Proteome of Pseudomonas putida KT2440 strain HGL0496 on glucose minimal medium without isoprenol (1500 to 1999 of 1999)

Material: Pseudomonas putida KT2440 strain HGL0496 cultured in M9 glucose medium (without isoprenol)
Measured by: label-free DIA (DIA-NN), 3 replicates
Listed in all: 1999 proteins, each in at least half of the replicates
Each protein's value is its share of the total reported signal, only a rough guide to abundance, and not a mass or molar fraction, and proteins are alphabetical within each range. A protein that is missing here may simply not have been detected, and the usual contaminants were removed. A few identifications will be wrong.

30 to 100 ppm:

| symbol | protein name |
| --- | --- |
| amiD | N-acetylmuramoyl-L-alanine amidase |
| arcD |  |
| birA | Bifunctional ligase/repressor BirA |
| cmoA | Carboxy-S-adenosyl-L-methionine synthase |
| cmoB | tRNA U34 carboxymethyltransferase |
| cobO | Corrinoid adenosyltransferase |
| copR |  |
| ctpH | Methyl-accepting chemotaxis protein CtpH |
| cycA | D-alanine, beta-alanine, D-serine, glycine permease |
| cysZ | Sulfate transporter CysZ |
| czcR-I | Two component heavy metal response regulator |
| dadX | Alanine racemase, catabolic |
| dnaG | DNA primase |
| dppB | Dipeptide ABC transporter-putative membrane subunit |
| erpA | Iron-sulfur cluster insertion protein ErpA |
| fadBA | 3-hydroxyacyl-CoA dehydrogenase type-2 |
| fadE | Acyl-coenzyme A dehydrogenase |
| fdx | 2Fe-2S ferredoxin |
| fliD | Flagellar hook-associated protein 2 |
| folB | 7,8-dihydroneopterin aldolase |
| gad |  |
| gcvP2 | Glycine dehydrogenase (decarboxylating) 2 |
| gstA | Protein GstA |
| gstB | Glutathione S-transferase reducing arsenate to arsenite |
| hmp | Flavohemoprotein |
| hscB | Co-chaperone protein HscB homolog |
| hutG | N-formylglutamate deformylase |
| ispA | Farnesyl diphosphate synthase |
| lolE | Lipoprotein releasing system, permease protein |
| lrp | Leucine-responsive regulatory protein |
| mdtA | Multidrug efflux transport system-putative membrane fusion protein |
| mexT | Transcriptional regulator MexT |
| mlaE | Intermembrane phospholipid transport system permease protein MlaE |
| mrpAB | K(+)/H(+) antiporter subunit A/B |
| mucA | Sigma factor AlgU negative regulatory protein |
| murB | UDP-N-acetylenolpyruvoylglucosamine reductase |
| nadD | Probable nicotinate-nucleotide adenylyltransferase |
| nicR | HTH-type transcriptional repressor NicR |
| nnrD | ADP-dependent (S)-NAD(P)H-hydrate dehydratase |
| opdC | Histidine-specific outer membrane porin D |
| paaX | DNA-binding transcriptional repressor PaaX(Phenylacetyl-CoA) |
| phrB |  |
| pilJ | Protein PilJ |
| pncC | NMN amidohydrolase |
| PP_0140 | Mce/MlaD domain-containing protein |
| PP_0153 | YjiS-like domain-containing protein |
| PP_0288 | Oxalate/formate antiporter |
| PP_0439 | Sporulation domain-containing protein |
| PP_0550 | NAD(P)-binding domain-containing protein |
| PP_0694 | Chromosome partitioning protein |
| PP_0707 | Membrane protein |
| PP_0772 | Metallo-beta-lactamase family protein |
| PP_0886 | DUF541 domain-containing protein |
| PP_1062 | MutT/nudix family protein |
| PP_1087 | Outer membrane protein, OmpA family |
| PP_1218 | Acyl-CoA thioesterase |
| PP_1454 | Gamma carbonic anhydrase family protein |
| PP_1459 | CBS domain protein |
| PP_1494 | diguanylate cyclase |
| PP_1633 | Quorum-sensing-regulated virulence factor |
| PP_1717 | Uncharacterized protein |
| PP_1747 | UPF0270 protein PP_1747 |
| PP_1928 | Arsenate reductase |
| PP_1958 | Uncharacterized protein |
| PP_1959 | Uncharacterized protein |
| PP_1970 | Lipoprotein |
| PP_2002 | Enzyme |
| PP_2147 | Peptidoglycan-binding protein CsiV |
| PP_2175 | 3-oxoacyl-(Acyl-carrier-protein) reductase |
| PP_2306 | Lipoprotein |
| PP_2307 | CHAD domain-containing protein |
| PP_2356 | histidine kinase |
| PP_2475 | Transcriptional regulator, TetR family |
| PP_2552 | DOPA decarboxylase |
| PP_2806 | Transcriptional regulator, TetR family |
| PP_2853 | Transporter |
| PP_3127 | Exopolysaccharide transport protein |
| PP_3406 | Acetyltransferase, GNAT family |
| PP_3528 | Putative aliphatic sulfonates-binding protein |
| PP_3534 | Transcriptional regulator, LysR family |
| PP_3738 | Transcriptional regulator VanR |
| PP_3758 | histidine kinase |
| PP_3825 | DUF1883 domain-containing protein |
| PP_4063 | Long-chain-fatty-acid-CoA ligase |
| PP_4177 | Pirin family protein |
| PP_4308 | Transcriptional regulator, AsnC family |
| PP_4424 | Uncharacterized HTH-type transcriptional regulator y4tD |
| PP_4543 | N-acetyltransferase |
| PP_4601 | Transcriptional regulator, LysR family |
| PP_4689 | Heme/hemin ABC transporter, periplasmic heme/hemin-binding protein |
| PP_4785 | Sel1 repeat family protein |
| PP_4786 | DUF1820 family protein |
| PP_4916 | Esterase |
| PP_4938 | Glycosyl transferase |
| PP_4949 | Peptidase, TldD/PmbA family |
| PP_5057 | Peptidase, M23/M37 family |
| PP_5319 | Lipoprotein |
| priA | Replication restart protein PriA |
| pucL | 2-oxo-4-hydroxy-4-carboxy-5-ureidoimidazoline decarboxylase |
| puuB | Gamma-glutamylputrescine oxidase |
| queC | 7-cyano-7-deazaguanine synthase |
| quiC1 | 3-dehydroshikimate dehydratase |
| rarA | Replication-associated recombination protein A |
| rbsD | D-ribose pyranase |
| recB | RecBCD enzyme subunit RecB |
| recD | RecBCD enzyme subunit RecD |
| rep | ATP-dependent DNA helicase Rep |
| rlmG | Ribosomal RNA large subunit methyltransferase G |
| rlmJ | Ribosomal RNA large subunit methyltransferase J |
| rsgA | Small ribosomal subunit biogenesis GTPase RsgA |
| thiI | tRNA sulfurtransferase |
| tolA | Colicin S4 and filamentous phage transport system |
| tolR | Tol-Pal system protein TolR |
| trmL | tRNA (cytidine(34)-2'-O)-methyltransferase |
| trpF | N-(5'-phosphoribosyl)anthranilate isomerase |
| ttg2E | Toluene-tolerance protein |
| waaG | Lipopolysaccharide glucosyltransferase I |
| wbpM | Polysaccharide biosynthesis protein |
| xseB | Exodeoxyribonuclease 7 small subunit |
| yajO | 2-carboxybenzaldehyde reductase |
| ycaC-I | Hydrolase |
| ydiU | Protein nucleotidyltransferase YdiU |
| ypfJ | Zinc metalloprotease |
| yrfG | Purine nucleotidase |

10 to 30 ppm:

| symbol | protein name |
| --- | --- |
| aapP |  |
| aat | Leucyl/phenylalanyl-tRNA--protein transferase |
| allA | Ureidoglycolate lyase |
| alr | Broad specificity amino-acid racemase |
| amiC | N-acetylmuramoyl-L-alanine amidase AmiC |
| ampC | Beta-lactamase |
| ampD | 1,6-anhydro-N-acetylmuramyl-L-alanine amidase AmpD |
| aroP-II | Aromatic amino acid transport protein |
| bioF | 8-amino-7-oxononanoate synthase |
| bioH | Pimeloyl-[acp] methyl ester esterase |
| bkdB | Dihydrolipoamide acetyltransferase component of pyruvate dehydrogenase complex |
| braE |  |
| calA | Coniferyl alcohol dehydrogenase |
| cheB3 | Protein-glutamate methylesterase/protein-glutamine glutaminase of group 3 operon |
| clpS | ATP-dependent Clp protease adapter protein ClpS |
| clsA | Cardiolipin synthase A |
| cobB | Hydrogenobyrinate a,c-diamide synthase |
| cobT | Nicotinate-nucleotide--dimethylbenzimidazole phosphoribosyltransferase |
| csiR | DNA-binding transcriptional repressor |
| cspD | Cold shock-like protein CspD |
| csrA | Translational regulator CsrA |
| dedD | Cell division protein |
| dinG | ATP-dependent DNA helicase DinG |
| dnaQ | DNA polymerase III subunit epsilon |
| dppF | ABC-type dipeptide transporter |
| dsbG | Thiol:disulfide interchange protein |
| envZ | histidine kinase |
| fau | 5-formyltetrahydrofolate cyclo-ligase |
| fdoI | Formate dehydrogenase-O, gamma subunit |
| fdxA | Ferredoxin 1 |
| flgK | Flagellar hook-associated protein 1 |
| flgL | Flagellar hook-associated protein FlgL |
| flhF | Flagellar biosynthesis protein FlhF |
| folA | Dihydrofolate reductase |
| folK | 2-amino-4-hydroxy-6-hydroxymethyldihydropteridine pyrophosphokinase |
| fruA | protein-N(pi)-phosphohistidine--D-fructose phosphotransferase |
| gacS | histidine kinase |
| ggt | Glutathione hydrolase proenzyme |
| glgE | Alpha-1,4-glucan:maltose-1-phosphate maltosyltransferase |
| glnQ | Glutamine transport ATP-binding protein GlnQ |
| greB | Transcription elongation factor GreB |
| hemA | Glutamyl-tRNA reductase |
| hmgB | fumarylacetoacetase |
| hmgR | Hmg transcriptional repressor |
| holA | DNA polymerase III subunit delta |
| hsdR | Type I restriction enzyme EcoAI R protein |
| hslR | Heat shock protein 15 |
| htpX | Protease HtpX |
| ispD | 2-C-methyl-D-erythritol 4-phosphate cytidylyltransferase |
| ispE | 4-diphosphocytidyl-2-C-methyl-D-erythritol kinase |
| ivd | Isovaleryl-CoA dehydrogenase, mitochondrial |
| kdtA |  |
| kefA | Mechanosensitive channel protein, intermediate (Smaller, MscS-like) conductance, K+ efflux |
| kinB | histidine kinase |
| kup | Probable potassium transport system protein Kup |
| lctP |  |
| lgt | Phosphatidylglycerol--prolipoprotein diacylglyceryl transferase |
| lolC | LolC |
| malQ | 4-alpha-glucanotransferase |
| miaE | tRNA 2-(methylsulfanyl)-N(6)-isopentenyladenosine(37) hydroxylase |
| mqo3 | Probable malate:quinone oxidoreductase 3 |
| mrcB | Penicillin-binding protein 1B |
| mrpD | K(+)/H(+) antiporter subunit D |
| mrpE | Multicomponent potassium-proton antiporter, subunit E |
| mscMB | Mechanosensing system component YbdG |
| mtnA | Methylthioribose-1-phosphate isomerase |
| nhaP2 | K(+)/H(+) antiporter NhaP2 |
| norR | DNA-binding transcriptional dual regulator (NO) |
| paaZ | Oxepin-CoA hydrolase/3-oxo-5,6-dehydrosuberyl-CoA semialdehyde dehydrogenase |
| pabB | aminodeoxychorismate synthase |
| pcaC | 4-carboxymuconolactone decarboxylase |
| pcaF |  |
| phaC |  |
| phoB | Phosphate regulon transcriptional regulatory protein PhoB |
| phoQ | histidine kinase |
| pilG | Protein PilG |
| pitB | Phosphate transporter |
| potF-II | Putrescine-binding periplasmic protein |
| PP_0052 | Beta-lactamase domain protein, putative hydrolase |
| PP_0058 | 1-acyl-sn-glycerol-3-phosphate acyltransferase |
| PP_0064 | Uncharacterized protein |
| PP_0139 | Lipoprotein |
| PP_0180 | Cytochrome c family protein |
| PP_0254 | Thioesterase |
| PP_0262 | Thioesterase putative domain-containing protein |
| PP_0281 | Amino acid ABC transporter, permease protein |
| PP_0346 | Heptose kinase WapQ |
| PP_0347 | Serine/threonine protein kinase |
| PP_0408 | Hydrolase or acyltransferase |
| PP_0496 | Sodium/alanine symporter |
| PP_0521 | Uncharacterized protein |
| PP_0582 | Thiolase family protein |
| PP_0587 | 3-phosphoglycerate kinase |
| PP_0588 | Copper-binding chaperone |
| PP_0595 | Transcriptional regulator, LysR family |
| PP_0614 | N-carbamoyl-beta-alanine amidohydrolase/allantoine amidohydrolase 1 |
| PP_0672 | cyclic-guanylate-specific phosphodiesterase |
| PP_0777 | Glutathione peroxidase |
| PP_0803 | Membrane fusion protein (MFP) family protein |
| PP_0860 | Sulfite reductase, flavoprotein component |
| PP_0861 | Outer membrane ferric siderophore receptor |
| PP_0887 | histidine kinase |
| PP_0908 | DUF1513 domain-containing protein |
| PP_0918 | 3-beta hydroxysteroid dehydrogenase/isomerase family protein |
| PP_0978 | DNA polymerase III subunit chi |
| PP_1026 | Peptidase, M23/M37 family |
| PP_1119 | UPF0225 protein PP_1119 |
| PP_1126 | Hydrolase |
| PP_1310 | Serine aminopeptidase S33 domain-containing protein |
| PP_1313 | Transcriptional regulator, AraC family |
| PP_1359 | Membrane protein FxsA |
| PP_1363 | Tetratricopeptide repeat protein |
| PP_1398 | Flavin reductase like domain-containing protein |
| PP_1412 | 3-hydroxyisobutyryl-CoA hydrolase |
| PP_1497 | Transcriptional regulator, TetR family |
| PP_1499 | Flavohemoglobin expression-modulating QEGLA motif protein |
| PP_1526 | Beta-monoglucosyldiacylglycerol synthase |
| PP_1631 | AMP nucleosidase |
| PP_1648 | Uncharacterized protein |
| PP_1721 | Phosphoserine phosphatase |
| PP_1737 | ABC transporter |
| PP_1759 | DSBA-like thioredoxin domain-containing protein |
| PP_1775 | Metallo-beta-lactamase family protein |
| PP_1790 | Acylneuraminate cytidylyltransferase |
| PP_1822 | GST N-terminal domain-containing protein |
| PP_1898 | MotA/TolQ/ExbB proton channel family protein |
| PP_1941 | HTH tetR-type domain-containing protein |
| PP_1983 | PAS/PAC/GAF sensor-containing diguanylate cyclase/phosphodiesterase |
| PP_2015 | DUF1315 family protein |
| PP_2043 | DUF1329 domain-containing protein |
| PP_2103 | Uncharacterized protein |
| PP_2153 | PilZ domain-containing protein |
| PP_2181 | Transcriptional regulator, Cro/CI family |
| PP_2213 | Acyl-CoA synthetase |
| PP_2296 | MarR family transcriptional regulator |
| PP_2308 | Acyl-CoA thioesterase II |
| PP_2330 | ATP-grasp domain-containing protein |
| PP_2340 | Fe-S protein |
| PP_2345 | PepSY domain-containing protein |
| PP_2354 | histidine kinase |
| PP_2361 | Chaperone protein |
| PP_2387 | SGNH/GDSL hydrolase family protein |
| PP_2403 | Chemotaxis protein CheY |
| PP_2418 | Cobalamin ABC transporter, periplasmic |
| PP_2436 | Transcriptional regulator, LysR family |
| PP_2447 | Peptidase C39 family protein |
| PP_2484 | Transcriptional regulator, ArsR family |
| PP_2491 | ThiJ/PfpI family protein |
| PP_2507 | Oxidoreductase, short-chain dehydrogenase/reductase family |
| PP_2628 | Uncharacterized ABC transporter ATP-binding protein HI_1051 |
| PP_2700 | Glutathione-dependent peroxiredoxin |
| PP_2739 | Sensory box protein |
| PP_2740 | Transcriptional regulator, MerR family |
| PP_2884 | XRE family transcriptional regulator |
| PP_2893 | Translocation and assembly module TamB C-terminal domain-containing protein |
| PP_2907 | DNA-binding response regulator |
| PP_2987 | HTH hxlR-type domain-containing protein |
| PP_2989 | NADP-dependent 3-hydroxy acid dehydrogenase YdfG |
| PP_3024 | ATP-binding protein |
| PP_3107 | DUF1795 domain-containing protein |
| PP_3126 | Polysaccharide exported protein |
| PP_3135 | Glycosyl transferase |
| PP_3148 | Glutamine synthetase |
| PP_3174 | Oxidoreductase |
| PP_3362 | Transcriptional regulator, AsnC family |
| PP_3364 | histidine kinase |
| PP_3441 | Uncharacterized protein |
| PP_3445 | DUF1173 domain-containing protein |
| PP_3484 | Response regulator receiver protein |
| PP_3509 | Bleomycin resistance protein |
| PP_3522 | RidA family protein |
| PP_3535 | Glutathione hydrolase proenzyme |
| PP_3555 | Transmembrane sensor |
| PP_3612 | TonB-dependent receptor |
| PP_3627 | Uncharacterized protein |
| PP_3646 | Aldehyde dehydrogenase family protein |
| PP_3651 | histidine kinase |
| PP_3663 | diguanylate cyclase |
| PP_3669 | Transcriptional regulator, LysR family |
| PP_3691 | DNA helicase-related protein |
| PP_3692 | RecF/RecN/SMC N-terminal domain-containing protein |
| PP_3694 | Restriction endonuclease type IV Mrr domain-containing protein |
| PP_3705 | Uncharacterized protein |
| PP_3708 | Uncharacterized protein |
| PP_3757 | Chemotaxis protein CheY |
| PP_3762 | Response regulator |
| PP_3772 | Repressor protein-related protein |
| PP_3788 | Non-ribosomal peptide synthetase |
| PP_3822 | Cytochrome c family protein |
| PP_3960 | Transcriptional regulator, TetR family |
| PP_3988 | ATP-binding protein |
| PP_3994 | tRNA 5-methylaminomethyl-2-thiouridine synthase (TusC-like) |
| PP_4114 | ATP-binding protein |
| PP_4115 | Uncharacterized protein |
| PP_4143 | Methyltransferase type 11 domain-containing protein |
| PP_4148 | Inner membrane ABC transporter permease protein YejB |
| PP_4154 | Class 3 aminotransferase |
| PP_4156 | Transcriptional regulator, LysR family |
| PP_4163 | DUF4892 domain-containing protein |
| PP_4197 | Transcriptional regulator, GntR family |
| PP_4289 | Cytochrome c domain-containing protein |
| PP_4293 | Nucleoside-specific outer membrane channel protein Tsx |
| PP_4306 | S-adenosylmethionine-dependent methyltransferase domain-containing protein |
| PP_4331 | Chemotaxis protein |
| PP_4345 | Transcriptional regulator, GntR family |
| PP_4399 | Glutamine synthetase |
| PP_4428 | Amino acid ABC transporter, periplasmic amino acid-binding protein |
| PP_4435 | RidA family protein |
| PP_4497 | Segregation and condensation protein B |
| PP_4505 | histidine kinase |
| PP_4540 | Hydrolase, alpha/beta fold family |
| PP_4579 | Transcriptional regulator, LysR family |
| PP_4590 | YcgL domain-containing protein PP_4590 |
| PP_4593 | DUF465 domain-containing protein |
| PP_4602 | Transcriptional regulator, AraC family |
| PP_4652 | Membrane protein |
| PP_4668 | Transcriptional regulator, LysR family |
| PP_4681 | YqcC-like domain-containing protein |
| PP_4686 | Lipoprotein |
| PP_4704 | DUF748 domain-containing protein |
| PP_4754 | Transcriptional regulator, TetR family |
| PP_4764 | Histone deacetylase family protein |
| PP_4780 | Acyl-CoA dehydrogenase |
| PP_4834 | SPFH domain/Band 7 family protein |
| PP_4860 | Mannose-6-phosphate isomerase |
| PP_4872 | UPF0313 protein PP_4872 |
| PP_4888 | Methyl-accepting chemotaxis transducer |
| PP_4933 | Metal ABC transporter ATPase |
| PP_4940 | Glycosyltransferase |
| PP_4954 | Uncharacterized protein |
| PP_4961 | Lipoprotein |
| PP_4987 | Chemotaxis protein |
| PP_4996 | Putative pre-16S rRNA nuclease |
| PP_5008 | Poly granule-associated protein |
| PP_5010 | Polyhydroxyalkanoic acid system protein |
| PP_5019 | Ribosomal RNA small subunit methyltransferase E |
| PP_5023 | Putative glutamine transport system permease protein GlnP |
| PP_5070 | ParA family protein |
| PP_5105 | Sulfur carrier protein ThiS |
| PP_5133 | DUF2868 domain-containing protein |
| PP_5147 | Histidinol-phosphatase |
| PP_5157 | Solute-binding protein family 3/N-terminal domain-containing protein |
| PP_5160 | DUF2059 domain-containing protein |
| PP_5205 | EVE domain-containing protein |
| PP_5212 | Oxidoreductase, iron-sulfur-binding |
| PP_5226 | Lipoprotein, Lppl family |
| PP_5252 | Amidohydrolase 3 domain-containing protein |
| PP_5312 | SCP2 domain-containing protein |
| PP_5330 | Major facilitator family transporter |
| PP_5337 | LysR family transcriptional regulator |
| PP_5382 | Exported protein |
| pstB2 | Phosphate import ATP-binding protein PstB 2 |
| pydP | PydP transporter, NCS1 nucleoside transporter family |
| pykF |  |
| quiA | Quinate dehydrogenase (Quinone) |
| recC | RecBCD enzyme subunit RecC |
| recQ | DNA helicase RecQ |
| recR | Recombination protein RecR |
| ribC | Riboflavin synthase |
| rlmD | 23S rRNA (uracil(1939)-C(5))-methyltransferase RlmD |
| rlmF | Ribosomal RNA large subunit methyltransferase F |
| rlmH | Ribosomal RNA large subunit methyltransferase H |
| rlpA | Endolytic peptidoglycan transglycosylase RlpA |
| rmuC | DNA recombination limiting inversions protein |
| rnhA | Ribonuclease HI |
| rpmH | Large ribosomal subunit protein bL34 |
| rppH | RNA pyrophosphohydrolase |
| rsmE | Ribosomal RNA small subunit methyltransferase E |
| ruvA | Holliday junction branch migration complex subunit RuvA |
| soxA | Sarcosine oxidase subunit alpha |
| srkA | Stress response kinase A |
| ssuD | Alkanesulfonate monooxygenase |
| tauD | Alpha-ketoglutarate-dependent taurine dioxygenase |
| tctD | Transcriptional regulatory protein tctD |
| trmD | tRNA (guanine-N(1)-)-methyltransferase |
| tsaB | tRNA threonylcarbamoyladenosine biosynthesis protein TsaB |
| ttgR | Probable HTH-type transcriptional regulator TtgR |
| uhpA | DNA-binding response regulator UhpA |
| ureG | Urease accessory protein UreG |
| uvrC | UvrABC system protein C |
| wbpY | Glycosyl transferase WbpY |
| xdhA | Xanthine dehydrogenase subunit XdhA |
| ybbA | ABC transporter-ATP binding subunit |
| ybgJ | Allophanate hydrolase subunit |
| yegH | Transporter |
| yfbS | Transporter |
| yfhM | Alpha-2-macroglobulin |
| yggW | Heme chaperone HemW |
| yjbB | Na+/Pi-cotransporter |
| zwfB | Glucose-6-phosphate 1-dehydrogenase |

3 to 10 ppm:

| gene name | description |
| --- | --- |
| acoB | 2-oxoisovalerate dehydrogenase subunit beta |
| adhB | Alcohol dehydrogenase cytochrome c subunit |
| ahpF | Alkyl hydroperoxide reductase subunit F |
| atnUDX | NUDIX hydrolase |
| cheR3 | Putative methyltransferase Cher3 |
| czrSA | Sensor protein |
| dgt | Deoxyguanosinetriphosphate triphosphohydrolase-like protein |
| dkgB | 2,5-diketo-D-gluconate reductase |
| emrA | Multidrug efflux transport system-membrane fusion protein |
| fadD-II | Long-chain-fatty-acid--CoA ligase |
| fliI | Flagellum-specific ATP synthase |
| fumC-I | Fumarate hydratase class II |
| gluQ | Glutamyl-Q tRNA(Asp) synthetase |
| hisQ | Histidine / lysine / arginine / ornithine ABC transporter-permease subunit |
| hutH | Histidine ammonia-lyase |
| hutU | Urocanate hydratase |
| lexA1 | LexA repressor 1 |
| lolB | Outer-membrane lipoprotein LolB |
| lpxH | UDP-2,3-diacylglucosamine hydrolase |
| mltF | Membrane-bound lytic murein transglycosylase F |
| nfxB | HTH-type transcriptional regulator nfxB |
| nth | Endonuclease III |
| Nuh | Ribonucleoside hydrolase |
| ppkB | ADP/GDP-polyphosphate phosphotransferase |
| PP_0142 | ABC transporter, permease protein |
| PP_0144 | Metalloprotease, insulinase family |
| PP_0280 | Arginine ABC transporter permease protein ArtM |
| PP_0319 | Uncharacterized protein |
| PP_0357 | Glycine cleavage system transcriptional repressor |
| PP_0423 | BPL/LPL catalytic domain-containing protein |
| PP_0802 | Chemotaxis protein |
| PP_1374 | Beta-ketoadipyl CoA thiolase |
| PP_1474 | TIGR02285 family protein |
| PP_1492 | Chemotaxis protein CheA |
| PP_1778 | Transport permease protein |
| PP_1793 | Glycosyl transferase, group 2 family protein |
| PP_1824 | Smr domain protein |
| PP_1938 | Uncharacterized protein |
| PP_2005 | CN hydrolase domain-containing protein |
| PP_2010 | Cytochrome b561 |
| PP_2023 | Glutathione S-transferase family protein |
| PP_2074 | Transcriptional regulator, LysR family |
| PP_2124 | Glycosyl transferase |
| PP_2146 | Helicase SNF2/RAD54 family |
| PP_2201 | Hydrolase, alpha/beta fold family |
| PP_2683 | histidine kinase |
| PP_3104 | Uncharacterized protein |
| PP_3125 | Transcriptional regulator (Cro/CI family) |
| PP_3133 | Oxidoreductase |
| PP_3237 | Universal stress protein family |
| PP_3300 | Transcriptional regulator, tetR family |
| PP_3645 | L-proline amide hydrolase |
| PP_3777 | Methyltransferase domain-containing protein |
| PP_4173 | Sensory/regulatory protein RpfC |
| PP_4363 | Sensor histidine kinase/response regulator |
| PP_4467 | Transcriptional regulator, LysR family |
| PP_4586 | M61 glycyl aminopeptidase |
| PP_4669 | OmpA family protein |
| PP_4761 | Hydrolase, haloacid dehalogenase-like family |
| PP_4856 | ferroxidase |
| PP_4920 | Lipoprotein |
| PP_4959 | Diguanylate cyclase |
| PP_5164 | Penicillin amidase family protein |
| PP_5174 | Efflux membrane fusion protein, RND family |
| PP_5400 | IrrE N-terminal-like domain-containing protein |
| rbbA | Ribosome-associated ATPase |
| rbsR | DNA-binding transcriptional repressor |
| recJ | Single-stranded-DNA-specific exonuclease RecJ |
| rimK | Probable alpha-L-glutamate ligase |
| rnpA | Ribonuclease P protein component |
| sctC | Sulfur compound ABC transporter-ATP-binding subunit |
| ssuE | FMN reductase (NADPH) |
| tnpT-II | Cointegrate resolution protein T Tn4652 |
| tonB | Protein TonB |
| treY | Maltooligosyl trehalose synthase |
| treZ | Malto-oligosyltrehalose trehalohydrolase |
| yegE | Diguanylate cyclase with phosphodiesterase domain |

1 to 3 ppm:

| gene | name |
| --- | --- |
| acd | 3-sulfinopropanoyl-CoA desulfinase |
| bdhA |  |
| fis |  |
| kdpD | histidine kinase |
| PP_1661 | Dehydrogenase subunit |
| sigX |  |

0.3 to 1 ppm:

| symbol | protein |
| --- | --- |
| czcR-III | Response regulator |
| PP_4662 | ABM domain-containing protein |
| PP_4768 | Exonuclease |